== Tbc1d10b – TBC1 domain family, member 10b in Rattus norvegicus ==

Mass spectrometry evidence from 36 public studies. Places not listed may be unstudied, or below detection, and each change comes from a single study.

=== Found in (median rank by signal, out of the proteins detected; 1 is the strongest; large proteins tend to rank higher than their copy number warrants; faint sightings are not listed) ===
- cerebellum molecular layer; rank 820 of 5100 (1 study)
- cerebellar white matter; rank 920 of 4900 (1 study)
- medial prefrontal cortex; rank 1300 of 4500 (1 study)
- neurointermediate lobe of pituitary; rank 1700 of 7400 (2 studies, 1500 to 2000)
- frontal cortex; rank 1600 of 5800 (2 studies, 1400 to 1800)
- hippocampus; rank 1600 of 4400 (9 studies, middle half 1500 to 2000)
- medial amygdala; rank 1600 of 4500 (1 study)
- neocortex; rank 1400 of 3300 (1 study)
- spinal cord; rank 2200 of 6700 (2 studies, 1400 to 2900)
- nucleus accumbens; rank 2100 of 5900 (2 studies, 1700 to 2500)
- cortical neurons; rank 1900 of 4700 (1 study)
- brain; rank 2100 of 3900 (3 studies, 1200 to 2400)
- cerebral cortex; rank 2100 of 3900 (1 study)
- NR8383 cells; rank 3200 of 6000 (1 study)
- trigeminal ganglion; rank 2900 of 4800 (1 study)
- kidney tubules; rank 3300 of 5900 (1 study)
- glomerulus; rank 3400 of 6200 (1 study)
- lung; rank 3900 of 7600 (2 studies, 3300 to 4500)
- INS-1E cells; rank 5100 of 10000 (1 study)
- kidney; rank 4400 of 7300 (3 studies, 3400 to 4600)
- heart; rank 4300 of 6700 (1 study)
- bone marrow mesenchymal stromal cells; rank 4900 of 7300 (1 study)

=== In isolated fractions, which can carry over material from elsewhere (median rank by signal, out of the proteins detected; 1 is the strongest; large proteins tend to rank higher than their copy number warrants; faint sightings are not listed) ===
- hippocampus, synaptoneurosomes; rank 680 of 3800 (1 study)
- frontal cortex, synaptosomes; rank 1300 of 6700 (1 study)
- L6 myoblasts, membranes; rank 1600 of 6200 (1 study)

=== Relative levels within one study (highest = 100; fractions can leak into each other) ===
- fractions of INS-1E cells: cytoplasm 100, whole 31, membranes 19, nucleus 8

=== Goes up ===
- 3 days of differentiation vs undifferentiated myoblasts — membrane-enriched fraction of rat L6 myoblast cell line differentiated into myotubes — 1.6x (n=3)
- 7-day myotubes vs undifferentiated myoblasts — membrane-enriched fraction of rat L6 myoblast cell line differentiated into myotubes — 1.4x (n=3)

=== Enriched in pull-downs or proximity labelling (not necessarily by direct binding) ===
- wild-type 14-3-3 pull-down vs K49E mutant 14-3-3 pull-down, both with vehicle — GST-14-3-3 epsilon pull-downs from cortical neuron lysate of embryonic rats — quantified only in WT vehicle (n=3)

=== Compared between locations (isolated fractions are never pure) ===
- cytoplasm vs total lysate — Rattus norvegicus INS-1E cells — 2.3x higher (n=3)
- membrane fraction vs total lysate — Rattus norvegicus INS-1E cells — 1.9x lower (n=3)
- nucleus vs total lysate — Rattus norvegicus INS-1E cells — 4x lower (n=3)

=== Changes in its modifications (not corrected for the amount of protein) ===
- S128 phosphorylation (D3ZSY8): DNP vs untreated — differentiated rat L6 myotubes — 2.1x lower (n=4)
- S128 phosphorylation (D3ZSY8): thapsigargin vs untreated — differentiated rat L6 myotubes — 2.1x lower (n=4)
- S128 phosphorylation (D3ZSY8): hyperosmotic stress vs untreated — differentiated rat L6 myotubes — 5.1x lower (n=3)
- S231 phosphorylation (D3ZSY8): hyperosmotic stress vs untreated — differentiated rat L6 myotubes — 13x lower (n=3)
- S234 phosphorylation (D3ZSY8): hyperosmotic stress vs untreated — differentiated rat L6 myotubes — 10x lower (n=3)
- S647 phosphorylation (D3ZSY8): TPA vs untreated — differentiated rat L6 myotubes — 7.6x higher (n=3)
- S647 phosphorylation (D3ZSY8): hyperosmotic stress vs untreated — differentiated rat L6 myotubes — 3.2x higher (n=3)
- S670 phosphorylation (D3ZSY8): aripiprazole vs untreated — differentiated rat L6 myotubes — 3.1x lower (n=4)
- T135 phosphorylation (D3ZSY8): DNP vs untreated — differentiated rat L6 myotubes — 2.2x lower (n=4)
- T135 phosphorylation (D3ZSY8): hyperosmotic stress vs untreated — differentiated rat L6 myotubes — 9.4x lower (n=3)
- T139 phosphorylation (D3ZSY8): thapsigargin vs untreated — differentiated rat L6 myotubes — 5.7x lower (n=4)
- T217 phosphorylation (D3ZSY8): hyperosmotic stress vs untreated — differentiated rat L6 myotubes — 18x lower (n=3)